## B4DE59, cDNA FLJ60424, highly similar to Junction plakoglobin in Homo sapiens

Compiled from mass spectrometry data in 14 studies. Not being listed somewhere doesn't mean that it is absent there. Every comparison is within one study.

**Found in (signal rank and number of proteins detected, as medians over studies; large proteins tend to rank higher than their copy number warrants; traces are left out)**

podocytes | #45 of 2900 (1 study)
colon mucosa | #49 of 3100 (2 studies, 45 to 53)
kidney organoids | #68 of 4200 (1 study)
organotypic epidermis | #180 of 6700 (1 study)
pancreatic ductal adenocarcinoma cells | #240 of 1400 (1 study)
colon organoids | #620 of 2800 (2 studies, 460 to 780)

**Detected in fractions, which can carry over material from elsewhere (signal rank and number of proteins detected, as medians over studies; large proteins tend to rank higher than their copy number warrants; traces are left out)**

spinal microtissues, culture medium | #130 of 830 (1 study)
naive pluripotent stem cells, chromatin | #520 of 5600 (1 study)
MHCC97L cells, extracellular vesicles | #280 of 1500 (1 study)
MHCCLM3 cells, extracellular vesicles | #320 of 1500 (1 study)
induced pluripotent stem cells, culture medium | #410 of 1600 (1 study)
MIHA cells, extracellular vesicles | #450 of 1800 (1 study)

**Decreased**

kidney organoids differentiated from human induced pluripotent stem cells; day 34 vs day 22 of differentiation: 2.1× (n=3)

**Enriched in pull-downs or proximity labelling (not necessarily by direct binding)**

streptavidin pull-downs of BioID-labelled proteins from human Flp-In T-REx 293 cells; UXT BioID vs EGFP BioID, with FBS: 2.7× (n=3)
streptavidin pull-downs of BioID-labelled proteins from human Flp-In T-REx 293 cells; UXT BioID vs EGFP BioID, starvation: 2.8× (n=3)

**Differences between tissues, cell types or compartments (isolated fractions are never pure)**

laser-microdissected formalin-fixed paraffin-embedded lung sections from people with idiopathic pulmonary fibrosis; blood vessels vs alveoli: 2.1× lower (n=3)